Title: SM 42:4

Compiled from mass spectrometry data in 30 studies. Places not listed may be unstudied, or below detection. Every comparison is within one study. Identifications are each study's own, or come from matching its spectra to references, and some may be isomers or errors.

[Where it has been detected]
- blood plasma (Homo sapiens): 9 studies
- blood serum (Homo sapiens): 4 studies
- sciatic nerve (Mus musculus): 3 studies
- blood plasma (Mus musculus): 3 studies
- kidney (Mus musculus): 2 studies
- retina (Mus musculus): 2 studies
- Huh7 cells (Homo sapiens): 1 study
- Huh-7 Lok cells (Homo sapiens): 1 study
- GSC 8-11 cells (Homo sapiens): 1 study
- pancreatic cyst fluid (Homo sapiens): 1 study
- skeletal muscle (Homo sapiens): 1 study
- muscle (Homo sapiens): 1 study
- prostate (Homo sapiens): 1 study
- umbilical cord blood plasma (Homo sapiens): 1 study
- cord blood plasma (Homo sapiens): 1 study
- adipose stem cells (Homo sapiens): 1 study
- HT-1080 cells (Homo sapiens): 1 study
- dorsal root ganglion (Mus musculus): 1 study
- macrophages (Mus musculus): 1 study
- skeletal muscle (Mus musculus): 1 study
- lung airways (Mus musculus): 1 study
- heart ventricle (Mus musculus): 1 study
- blood plasma (Rattus norvegicus): 1 study
- supraspinatus muscle (Rattus norvegicus): 1 study
- distal colon (Rattus norvegicus): 1 study

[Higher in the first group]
- blood plasma of male C57BL/6 mice; high-fat diet vs control diet, at 16 weeks: 2.2x (n=10)

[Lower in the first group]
- blood plasma of 26-week-old female mice; alkylglycerol diet vs standard chow, in dilated cardiomyopathy: 2.6x (n=7)
- blood plasma of 26-week-old female mice; alkylglycerol diet vs standard chow, in non-transgenic mice: 3.5x (n=11)
- distal colon of rats; tumor vs no tumor, without fish oil: 2.6x (n=3)

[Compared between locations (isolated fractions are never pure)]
- Homo sapiens; cord blood vs first trimester maternal plasma: 2.2x higher (n=44)